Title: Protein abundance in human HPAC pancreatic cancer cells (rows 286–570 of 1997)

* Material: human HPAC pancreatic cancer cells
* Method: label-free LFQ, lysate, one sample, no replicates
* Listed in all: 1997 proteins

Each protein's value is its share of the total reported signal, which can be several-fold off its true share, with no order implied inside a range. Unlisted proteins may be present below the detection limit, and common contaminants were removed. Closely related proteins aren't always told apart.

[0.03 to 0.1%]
ACADM; ACLY; ACO2; ACTN1/ACTN2; ACTR2; AHSA1; ALCAM; ANP32A/ANP32D/ANP32CP; ANP32B; APRT; ARF1/ARF3; ARHGDIB; BZW1; CAND1/CAND2; CANX; CBX3; CLIC4; CLTA; CNN2; COPA; CORO1B; CS; CTNNB1.
DARS1; DDX17; DDX3X/DDX3Y/DDX4; DPYSL2; DSTN; ECHS1; EIF2S1; EIF2S3/EIF2S3B; EIF3A; EIF4G1; EIF4H; EIF6; ETFA; FABP5/FABP5P3; FHL2; FKBP1A; FUBP1; GART; GDA; GFPT1; GNB2/LZTS2; GOT1; GSTO1.
H1-4; HADHB; HINT1; HNRNPAB; HNRNPH3; HNRNPR; HSPH1; ILF2; ILF3; IMMT; ITGB1; ITGB4; JUP; KARS1; KHSRP; LGALS3; LMNB2; LTA4H; MTAP; NACA/NACA4P; NAP1L1; NASP; NQO1.
OLA1; PDLIM1; PDXK; PFKP; PLIN3; PRKCSH; PSCA; PSMA4; PSMA5; PSMA6; PSMC2; PSMD2; PTGR1; RAB11B/RAB11A; RAB1A/RAB15; RAC1/RAC3; RANBP1/PKIB; RARS1; RNH1; RPL10A; RPL13; RPL13A/RPL13AP3; RPL18.
RPL18A; RPL22; RPL23A/ZNF622; RPL27; RPL28; RPL30; RPL32; RPL8; RPL9; RPN1; RPS13; RPS14; RPS16; RPS20; RPS21; RPS25; RPS26/RPS26P11; RPS28; RPS6; RUVBL1; RUVBL2; SDHA; SEPTIN2.
SEPTIN7; SERPINH1; SF3B1; SF3B3; SNRNP70; SNRPD2; SOD1; SRSF2; SRSF3; SSB; STAG2/STAG3; SUB1; SUMO2/SUMO4; SUPT16H; TACSTD2; TES; TRIM28; TTLL12; TUBB2B; TUBB8; TXNRD1; UBE2L3/UBE2L5; UBE2N/UBE2NL.
UBE2V1; UGDH; USP5; XPO1; YBX1.

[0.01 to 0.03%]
ACAA2; ADH5; AK2; AKR1A1; AKR1C2; ALDH7A1; ANXA4; ANXA7; AP2B1; APEH; ARPC1B; ARPC2; ARPC4; ASNS; ATP5PO; BANF1; CAST; CD59; CD9; CMPK1; CNDP2; COMT; COPB2; COPG1; DDX1.
DLD; DLST; DPP3; DTYMK; EFHD2/EFHD1; EIF2S2; EIF3B; EIF3C/EIF3CL; EIF3E; EIF3L; EIF4A3; EPHA2/EPHA6/EPHB1/…; ERH; ERO1A/ERO1B; ERP29; ETFB; FUS; GCN1; GLO1; GSR; HADH; HNRNPDL; HNRNPUL2; HSD17B4; HYOU1/TEX15.
ITGA2; KIF5B/KIF5C; LAMA3; LAMB3; LAMP1; LAP3; LARS1; LGALS3BP; LYPLA1; MAPRE1; MTPN; MUC1; MVP; MYL1/MYL3; NAPRT; NHERF1; NIBAN2; PAFAH1B3; PCK2/PCK1; PEPD; PGM1; PODXL; PPP2CA; PRMT1/PRMT8; PRPF8.
PSMA3; PSMA7/PSMA8; PSMB1; PSMB2; PSMB5; PSMC3; PSMC4; PSMC5; PSMC6; PSMD1; PSMD11; PSMD13; QARS1; RAB6A; RAB7A; RAD23B; RALY; RAP1B/RAP1BL; RBBP4; RBM14; RCC2; RCN1; RNPEP; RPL17; RPL19.
RPL21; RPL23; RPL26; RPL27A; RPL31; RPL34; RPL35A; RPS10/RPS10P5; RPS15A; RPS17; RPS23; S100A13; S100A16; SEPTIN11/SEPTIN6; SERBP1; SERPINB1; SH3BGRL3; SLC25A5; SLK; SNRNP200; SNRPB/SNRPN; SNU13; SORD; SRI; SRSF6.
SRSF7; SSBP1; SSRP1; STAT1; STOML2; TARDBP; TNPO1; TPD52L2; TPT1/TPT1P8; TRA2B; TUBA1C; U2AF1/U2AF1L4; UGP2; UQCRC1; VASP; VDAC3; VPS35.